# GCV3 (Glycine cleavage system H protein, mitochondrial), Saccharomyces cerevisiae

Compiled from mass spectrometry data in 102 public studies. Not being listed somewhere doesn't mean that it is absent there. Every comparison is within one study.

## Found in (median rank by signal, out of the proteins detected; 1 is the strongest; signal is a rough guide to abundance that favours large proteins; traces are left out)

- colonies [no. 110 of 2500 (1 study)]
- cultured cells [no. 550 of 2800 (85 studies, middle half 390 to 800)]
- meiotic cells [no. 640 of 2600 (1 study)]

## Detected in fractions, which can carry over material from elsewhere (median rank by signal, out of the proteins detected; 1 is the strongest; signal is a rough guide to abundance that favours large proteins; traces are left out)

- cultured cells, mitochondria [no. 190 of 2700 (6 studies, 91 to 360)]
- cultured cells, 3,000 g pellet [no. 270 of 3900 (1 study)]
- cultured cells, 1,000 g pellet [no. 270 of 3900 (1 study)]
- cultured cells, vacuoles [no. 250 of 2100 (1 study)]
- cultured cells, nucleus [no. 380 of 3300 (1 study)]
- cultured cells, 6,000 g pellet [no. 580 of 4000 (1 study)]
- cultured cells, soluble fraction [no. 490 of 2700 (3 studies, 350 to 580)]

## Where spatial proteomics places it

- mitochondrion [yeast cells]

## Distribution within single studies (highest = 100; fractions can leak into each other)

- fractions of cultured cells: 30 kDa filter retentate 100, 50 kDa filter retentate 57, 100 kDa filter retentate 31
- fractions of cultured cells: 3,000 g pellet 100, 1,000 g pellet 87, 6,000 g pellet 28

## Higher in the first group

- soluble fraction of Saccharomyces cerevisiae cultures; 42 °C for 30 min then recovery at 25 °C vs 25 °C: 1.9× (n=3)
- Saccharomyces cerevisiae chemostat cultures at dilution rate 0.2 per hour; nitrogen limitation (C/N 50) vs carbon limitation: 2× (n=2)
- BY4741 yeast cells; NatB catalytic subunit (naa20) knockout vs wild type, both in synthetic complete medium at 30 °C: 1.6× (n=4)
- Saccharomyces cerevisiae cells; 42 °C for 60 min vs 25 °C, Hsf1-depleted Msn2/4-deleted cells: 2.3× (n=3)
- exponentially growing Saccharomyces cerevisiae W303 cells in YEPD medium at 25 °C; ubc4 deletion vs wild type: 1.5× (n=3)
- Saccharomyces cerevisiae BY4741 cells grown in YPD; 41°C for 4 h vs 25°C, in wild-type: 1.8× (n=3)
- clarified lysate of Saccharomyces cerevisiae BY4742 cells from log-phase culture; desiccated and rehydrated soluble fraction vs total lysate: 2.2× (n=3)
- haploid Saccharomyces cerevisiae cells grown in SCD medium; prior heat shock vs no heat shock, 1 h glucose starvation: 2.6× (n=4)
- haploid Saccharomyces cerevisiae cells grown in SCD medium; prior heat shock vs no heat shock, 20 h glucose starvation: 2.6× (n=4)

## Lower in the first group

- Saccharomyces cerevisiae bioethanol strain Ethanol Red grown in anaerobic glucose-limited chemostats; 12 °C vs 30 °C: 2× (n=3)
- Saccharomyces cerevisiae cells; 2 h recovery vs YPE growth, wild type: 1.7× (n=3)
- Saccharomyces cerevisiae W303-derived yeast cells; atg13 deletion vs wild type, both under nitrogen starvation: 1.8× (n=3)
- Saccharomyces cerevisiae W303-derived yeast cells; atg13 pho81 double deletion vs wild type, both under nitrogen starvation: 1.7× (n=3)

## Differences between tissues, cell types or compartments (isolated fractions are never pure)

- Saccharomyces cerevisiae cells expressing Elo3 bait grown in SCD complete medium; Elo3-isolated ER membranes vs whole cell lysate: 6.3× lower (n=3)
- Saccharomyces cerevisiae cells expressing Rtn1 bait grown in SCD complete medium; Rtn1-isolated ER membranes vs whole cell lysate: 5.1× lower (n=3)